# Protein-glutamine gamma-glutamyltransferase 2 (TGM2), Homo sapiens (entries 1 to 269 of 1077)

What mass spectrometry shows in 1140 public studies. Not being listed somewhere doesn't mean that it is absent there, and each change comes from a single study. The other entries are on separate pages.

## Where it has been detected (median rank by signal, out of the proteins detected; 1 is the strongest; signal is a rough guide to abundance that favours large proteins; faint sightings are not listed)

• monocyte-derived mature dendritic cells (Homo sapiens with Human alphaherpesvirus 2)	#2 of 3900 (1 study)
• NB4 cells	#2 of 3800 (1 study)
• placenta barrier model	#3 of 7000 (1 study)
• monocyte-derived mature dendritic cells (Homo sapiens with Human alphaherpesvirus 1)	#3 of 3900 (1 study)
• monocyte-derived mature dendritic cells	#4 of 3900 (1 study)
• mature monocyte-derived dendritic cells (Homo sapiens with human herpesvirus 1)	#4 of 3800 (1 study)
• mature monocyte-derived dendritic cells (Homo sapiens with human herpesvirus 2)	#6 of 3800 (1 study)
• mature monocyte-derived dendritic cells	#6 of 3800 (1 study)
• Capan-2 cells	#6 of 3700 (2 studies, 5 to 7)
• endothelial colony forming cells	#11 of 8300 (1 study)
• decidua	#6 of 1900 (1 study)
• CFPAC-1 cells	#8 of 2300 (1 study)
• gastric tumor tissue	#7 of 1500 (1 study)
• lung endothelial cells	#19 of 8500 (1 study)
• kidney endothelial cells	#19 of 8500 (1 study)
• brain endothelial cells	#20 of 8500 (1 study)
• renal proximal tubular epithelial cells (Homo sapiens with BK polyomavirus)	#19 of 7500 (1 study)
• liver endothelial cells	#21 of 8400 (1 study)
• chorionic villi	#8 of 1100 (2 studies, 2 to 14)
• cardiac endothelial cells	#23 of 8400 (1 study)
• low-grade serous ovarian cancer cells	#15 of 3400 (1 study)
• renal proximal tubular epithelial cells	#23 of 7500 (1 study)
• lung microvascular endothelial cells	#18 of 4600 (1 study)
• dermal lymphatic endothelial cells	#22 of 4600 (1 study)
• blood outgrowth endothelial cells	#30 of 8300 (1 study)
• SW1990 cells	#28 of 7000 (1 study)
• pancreatic cancer cell lines	#20 of 3500 (1 study)
• kidney tubular epithelial cells	#33 of 9200 (1 study)
• low-grade serous ovarian carcinoma cell lines	#26 of 5500 (1 study)
• H292 cells	#17 of 1700 (1 study)
• bone marrow-derived mesenchymal stromal cells	#11 of 650 (1 study)
• EA.hy926 cells	#40 of 7900 (2 studies, 27 to 53)
• HUVEC-CS cells	#35 of 5900 (1 study)
• gastric tumor stroma	#18 of 1500 (1 study)
• liver sinusoidal endothelial cells	#38 of 6800 (1 study)
• PSN1 cells	#44 of 8900 (1 study)
• brain microvascular endothelial cells	#33 of 4900 (5 studies, 27 to 39)
• cholangiocytes	#42 of 7500 (1 study)
• CaOV3 cells	#35 of 5000 (1 study)
• QH cells	#31 of 3500 (1 study)
• HPAC cells	#26 of 2400 (1 study)
• hTERT RPE-1 cells	#45 of 7100 (3 studies, 42 to 120)
• SK-HEP-1 cells	#34 of 3600 (1 study)
• cancer-associated fibroblasts	#49 of 6700 (2 studies, 24 to 74)
• dermal microvascular endothelial cells	#49 of 6700 (2 studies, 47 to 51)
• PL45 cells	#30 of 2500 (1 study)
• DU145 cells	#48 of 6200 (2 studies, 41 to 54)
• mature scar	#23 of 1400 (1 study)
• umbilical vein endothelial cells	#42 of 4100 (6 studies, 14 to 400)
• prostate cancer organoids	#56 of 7100 (1 study)
• fibroblastic foci	#30 of 2000 (2 studies, 21 to 40)
• RPE1 cells	#38 of 3000 (5 studies, 17 to 70)
• SK-N-SH cells (Homo sapiens with Severe acute respiratory syndrome coronavirus 2)	#47 of 4600 (1 study)
• SW480 cells	#58 of 6700 (8 studies, middle half 48 to 110)
• olfactory mucosa	#41 of 3300 (1 study)
• endometrial stromal cells	#28 of 1300 (1 study)
• placental villi	#45 of 3200 (1 study)
• A549-hACE2 cells (Homo sapiens with Severe acute respiratory syndrome coronavirus 2)	#67 of 6700 (1 study)
• OVSAHO cells	#58 of 5000 (1 study)
• cardiac organoids	#60 of 5200 (2 studies, 52 to 69)
• placental villi (Homo sapiens with Zika virus)	#48 of 3200 (1 study)
• HUVEC	#67 of 6000 (7 studies, 19 to 140)
• NCI-H292 cells	#40 of 2000 (1 study)
• ES-2 cells	#63 of 4800 (1 study)
• A549-hACE2 cells	#75 of 6700 (1 study)
• pancreatic tumor	#80 of 7600 (3 studies, 53 to 82)
• thoracic aorta	#76 of 6800 (1 study)
• mesangial cells	#79 of 6800 (1 study)
• aortic endothelial cells	#76 of 6100 (2 studies, 17 to 130)
• epiretinal membrane	#34 of 1200 (1 study)
• craniopharyngioma	#62 of 3600 (1 study)
• ocular surface	#42 of 1600 (1 study)
• lung	#59 of 3100 (11 studies, middle half 42 to 94)
• umbilical artery	#24 of 500 (1 study)
• lung tumor	#74 of 4700 (5 studies, 39 to 120)
• cytotrophoblast progenitor cells	#60 of 2900 (1 study)
• ovarian clear cell carcinoma cells	#87 of 6100 (1 study)
• Patu-T cells	#60 of 2800 (1 study)
• internal thoracic artery endothelial cells	#63 of 3000 (1 study)
• liver spheroids	#74 of 3700 (2 studies, 65 to 82)
• tear fluid	#56 of 2100 (8 studies, middle half 34 to 90)
• valve interstitial cells	#110 of 7600 (1 study)
• tumor	#99 of 6200 (1 study)
• lung alveoli	#52 of 1700 (1 study)
• AsPC-1 cells	#80 of 4000 (3 studies, 58 to 83)
• tear fluid and conjunctival cells	#42 of 1100 (1 study)
• hCMEC/D3 cells	#96 of 5500 (2 studies, 41 to 150)
• Panc 10.05 cells	#100 of 5500 (1 study)
• A-498 cells	#120 of 7400 (1 study)
• alveoli	#51 of 1400 (1 study)
• BxPC-3 cells	#73 of 2800 (4 studies, 68 to 130)
• Calu-3 cells (Homo sapiens with Severe acute respiratory syndrome coronavirus 2)	#120 of 7400 (4 studies, 71 to 340)
• T24 cells	#92 of 4400 (4 studies, 68 to 140)
• mesenchymal stem cells	#96 of 4800 (4 studies, 66 to 840)
• HFF-1 cells (Homo sapiens with Monkeypox virus)	#77 of 3000 (1 study)
• menstrual blood-derived mesenchymal stem cells	#50 of 1300 (1 study)
• iPSC-derived endothelial cells	#120 of 6700 (1 study)
• right atrial appendage	#90 of 3900 (1 study)
• Hs68 cells	#49 of 1200 (1 study)
• NCI-H2030 cells	#110 of 5600 (2 studies, 60 to 160)
• honeycomb cyst airway	#88 of 3500 (1 study)
• luminal progenitor cells	#120 of 5800 (1 study)
• gastric tumor tissue immune cells	#61 of 1600 (1 study)
• coronary artery endothelial cells	#95 of 3900 (4 studies, 54 to 200)
• metastatic pancreatic ductal adenocarcinoma tumor	#130 of 7000 (1 study)
• A549 cells (Homo sapiens with Influenza B virus)	#110 of 5300 (1 study)
• HFFF2 cells	#130 of 6700 (1 study)
• LM2 cells	#140 of 7400 (1 study)
• K029A cells	#130 of 6300 (1 study)
• pancreatic tumor epithelium	#91 of 3200 (1 study)
• H1792 cells	#87 of 2900 (1 study)
• amnion	#75 of 2100 (1 study)
• HFF-1 cells (Homo sapiens with Human betaherpesvirus 5)	#120 of 5100 (1 study)
• A549 cells (Homo sapiens with Severe acute respiratory syndrome coronavirus 2)	#110 of 4100 (4 studies, 73 to 360)
• SK-N-SH cells (Homo sapiens with West Nile virus)	#97 of 3200 (1 study)
• HCCLM3 cells	#130 of 5800 (1 study)
• arterial media	#45 of 670 (1 study)
• liver metastasis	#150 of 7000 (1 study)
• SCaBER cells	#130 of 5400 (1 study)
• proximal tubular epithelial cells	#140 of 6400 (1 study)
• iris	#98 of 2800 (1 study)
• liver microtissues	#68 of 1300 (1 study)
• SNU-C5 cells (Homo sapiens with Escherichia coli)	#180 of 9100 (1 study)
• urinary bladder	#110 of 3100 (2 studies, 86 to 130)
• SNU-423 cells	#160 of 6600 (1 study)
• NCI-H1568 cells	#170 of 7200 (1 study)
• A549 cells (Homo sapiens with Influenza A virus)	#170 of 7100 (4 studies, 120 to 1700)
• pancreatic stroma	#89 of 2000 (1 study)
• myoblasts	#120 of 3400 (1 study)
• SK-N-SH cells (Homo sapiens with Japanese encephalitis virus)	#110 of 3200 (1 study)
• pancreatic tumor stroma	#89 of 1900 (1 study)
• ARPE-19 cells	#160 of 6600 (2 studies, 110 to 220)
• EGI-1 cells	#160 of 5800 (1 study)
• bone marrow mesenchymal stem cells	#130 of 4000 (3 studies, 82 to 940)
• nasal mucosa	#100 of 2400 (2 studies, 59 to 140)
• bladder cancer cell lines	#140 of 4900 (1 study)
• SNU-C5 cells	#190 of 8000 (1 study)
• trophectoderm stem cells	#120 of 3000 (1 study)
• Hs 766T cells	#110 of 2700 (1 study)
• MDA-MB-231 cells	#140 of 4100 (39 studies, middle half 90 to 330)
• HT-1080 cells	#160 of 5000 (5 studies, 46 to 690)
• HK-2 cells (Homo sapiens with Severe acute respiratory syndrome coronavirus 2)	#150 of 4300 (1 study)
• myoblasts (Homo sapiens with Zika virus)	#130 of 3300 (1 study)
• coronary artery smooth muscle cells	#140 of 3600 (2 studies, 73 to 200)
• interventricular septum	#170 of 5400 (1 study)
• hepatic stellate cells	#180 of 6400 (1 study)
• SET-2 cells	#180 of 5900 (1 study)
• HFFF2 cells (Homo sapiens with Human betaherpesvirus 5)	#190 of 6800 (1 study)
• left ventricle	#170 of 5000 (5 studies, 160 to 260)
• epithelium overlying fibroblastic foci	#120 of 2500 (1 study)
• WI-38 cells	#120 of 2500 (1 study)
• iPSC-derived cardioids	#160 of 4600 (1 study)
• C-28/I2 cells	#150 of 3800 (1 study)
• triple-negative breast cancer cells	#120 of 2300 (1 study)
• SK-N-SH cells	#140 of 3300 (1 study)
• right atrium	#180 of 5200 (2 studies, 150 to 200)
• hepatocyte spheroids	#140 of 3200 (3 studies, 130 to 220)
• exocrine pancreas parenchyma	#120 of 2500 (1 study)
• metastatic tumor	#120 of 2100 (1 study)
• pancreatic cancer cells	#210 of 7000 (2 studies, 120 to 310)
• BJ-5ta cells	#210 of 6400 (1 study)
• ovarian carcinoma	#180 of 4400 (1 study)
• monocyte-derived macrophages	#170 of 3900 (10 studies, middle half 58 to 1100)
• placenta	#110 of 1600 (3 studies, 91 to 280)
• iPSC-derived myoblasts	#200 of 5700 (1 study)
• uterosacral ligament	#81 of 870 (1 study)
• reticulocytes	#94 of 1200 (1 study)
• cartilage chondrocytes	#150 of 3100 (1 study)
• trophoblast stem cells	#200 of 5200 (2 studies, 58 to 340)
• A549 cells	#220 of 6200 (33 studies, middle half 160 to 340)
• heart left ventricle	#160 of 3100 (5 studies, 140 to 220)
• primary hepatocytes	#200 of 4900 (3 studies, 190 to 250)
• microglia	#250 of 7200 (1 study)
• JHOC-5 cells	#240 of 6900 (2 studies, 69 to 420)
• UT-7 cells	#230 of 5900 (1 study)
• RPTEC/TERT1 cells	#190 of 4000 (1 study)
• cardiac microtissue	#170 of 3300 (1 study)
• liver	#200 of 4700 (21 studies, middle half 150 to 270)
• lung fibroblasts on scaffold	#62 of 390 (1 study)
• limbal epithelial stem cells	#200 of 4100 (1 study)
• iPSC-derived podocytes	#190 of 3400 (1 study)
• meibomian gland carcinoma cells	#200 of 3800 (1 study)
• stem cell-derived cardiomyocyte aggregates	#210 of 4000 (1 study)
• left ventricle myocardium	#170 of 2700 (3 studies, 67 to 460)
• air-liquid interface bronchial epithelial cultures (Homo sapiens with Rhinovirus C)	#140 of 1900 (1 study)
• iPSC-derived cardiomyocytes	#230 of 4600 (8 studies, middle half 110 to 890)
• DKFZ-BT40 cells	#250 of 5600 (1 study)
• myocardium	#180 of 2800 (1 study)
• cartilage	#85 of 620 (1 study)
• SCC61 cells	#200 of 3300 (1 study)
• cardiac fibroblasts	#190 of 3200 (2 studies, 93 to 300)
• mammary epithelial and breast cancer cell lines	#220 of 4300 (1 study)
• SiHa cells (Homo sapiens with Human papillomavirus type 16)	#220 of 3900 (1 study)
• bone marrow reticulocytes	#140 of 1700 (1 study)
• OECM-1 cells	#280 of 6700 (1 study)
• red blood cells	#78 of 490 (9 studies, middle half 56 to 92)
• aortic smooth muscle cells	#260 of 5300 (1 study)
• urothelial tumor cells	#220 of 3700 (1 study)
• heart	#180 of 2400 (6 studies, 38 to 480)
• HFFF-TERT fibroblasts (Homo sapiens with Human betaherpesvirus 5)	#310 of 7000 (2 studies, 220 to 400)
• pancreatic ductal adenocarcinoma cells	#140 of 1400 (1 study)
• osteoblasts	#320 of 7100 (1 study)
• lung adenocarcinoma cells	#280 of 5600 (3 studies, 31 to 970)
• ileum	#230 of 3500 (1 study)
• fibroblasts (Homo sapiens with Murine respirovirus)	#320 of 7300 (1 study)
• femoral artery	#230 of 3600 (1 study)
• small airway	#200 of 2600 (1 study)
• NCI-H1650 cells	#220 of 3300 (1 study)
• VM-Cub-1 cells	#190 of 2400 (1 study)
• tumor-associated macrophages	#270 of 4700 (2 studies, 11 to 520)
• tumor pericytes	#290 of 5600 (1 study)
• OKF6/TERT1 cells	#250 of 4100 (1 study)
• prostate	#200 of 2500 (5 studies, 97 to 510)
• fibroblasts	#330 of 6800 (5 studies, 91 to 5100)
• hepatocytes	#240 of 3500 (7 studies, 97 to 390)
• iPSC-derived macrophages	#270 of 4500 (4 studies, 23 to 570)
• occipital artery	#270 of 4200 (1 study)
• HFF-1 cells	#290 of 4700 (4 studies, 77 to 470)
• urothelial tumoroids	#260 of 3800 (1 study)
• 786-O cells	#170 of 1600 (3 studies, 88 to 430)
• A549 cells (Homo sapiens with Simian adenovirus Y25 with Severe acute respiratory syndrome coronavirus 2)	#340 of 6400 (1 study)
• PC-3 cells	#320 of 5800 (8 studies, middle half 130 to 410)
• nasal epithelium ALI culture (Homo sapiens with Severe acute respiratory syndrome coronavirus 2)	#280 of 4300 (1 study)
• articular chondrocytes	#280 of 4000 (2 studies, 180 to 370)
• DKFZ-BT66 cells	#330 of 5700 (1 study)
• nasal epithelium ALI culture	#290 of 4300 (1 study)
• BT40 cells	#300 of 4600 (1 study)
• H1944 cells	#230 of 2700 (1 study)
• temporal artery	#290 of 4200 (1 study)
• pancreatic neuroendocrine neoplasm	#380 of 7000 (1 study)
• right ventricle myocardium	#230 of 2600 (1 study)
• adrenal gland	#360 of 6300 (3 studies, 110 to 760)
• astrocytes (Homo sapiens with Severe acute respiratory syndrome coronavirus 2)	#350 of 5600 (1 study)
• bronchoalveolar lavage fluid	#200 of 1800 (5 studies, 160 to 560)
• MDA-MB-231-LM2 cells	#350 of 5600 (1 study)
• cerebral thrombus	#110 of 530 (1 study)
• MRC-5 cells (Homo sapiens with Simian adenovirus Y25 with Severe acute respiratory syndrome coronavirus 2)	#380 of 5900 (1 study)
• endothelial cells	#250 of 2700 (2 studies, 87 to 420)
• bile duct	#260 of 2800 (2 studies, 120 to 390)
• MIA PaCa-2 cells	#350 of 5100 (11 studies, middle half 240 to 730)
• 3D bone model	#280 of 3300 (1 study)
• synovial membrane	#410 of 7000 (1 study)
• MelJuso cells	#290 of 3400 (1 study)
• MRC-5 cells	#300 of 3500 (3 studies, 120 to 650)
• colorectal tumor	#320 of 4000 (5 studies, 210 to 1200)
• HMEC-1 cells	#290 of 3300 (1 study)
• Calu-3 cells	#440 of 7400 (2 studies, 99 to 770)
• UM-UC-3 cells	#330 of 4100 (2 studies, 160 to 500)
• SU.86.86 cells	#450 of 7900 (1 study)
• adrenal medulla	#250 of 2400 (1 study)
• ovarian tumor	#440 of 7300 (3 studies, 300 to 2200)
• blood	#160 of 950 (3 studies, 97 to 560)
• glomeruli	#300 of 3400 (2 studies, 300 to 310)
• SKOV3-IP1 cells	#420 of 6300 (1 study)
• TIG-3 cells	#430 of 6700 (1 study)
• terminal ileum	#210 of 1500 (1 study)
• podocytes	#280 of 2700 (2 studies, 220 to 330)
• thyroid gland	#340 of 4000 (3 studies, 300 to 640)
• coronary artery	#160 of 880 (1 study)
• lung airway cells	#210 of 1500 (1 study)
• appendix	#250 of 2000 (1 study)
• fibroblasts (Homo sapiens with Human betaherpesvirus 5)	#460 of 6900 (1 study)
• iPSC-derived astrocytes	#460 of 6900 (3 studies, 330 to 3900)
• upper respiratory tract swabs (Homo sapiens with Severe acute respiratory syndrome coronavirus 2)	#200 of 1200 (1 study)
• astrocytes	#360 of 4000 (3 studies, 290 to 1300)
• intrahepatic cholangiocarcinoma cell lines	#290 of 2700 (1 study)
• GAMG cells	#480 of 7000 (2 studies, 380 to 580)
• HepaRG cells	#270 of 2200 (3 studies, 220 to 290)
• alveolar type 2 epithelial cells	#300 of 2600 (1 study)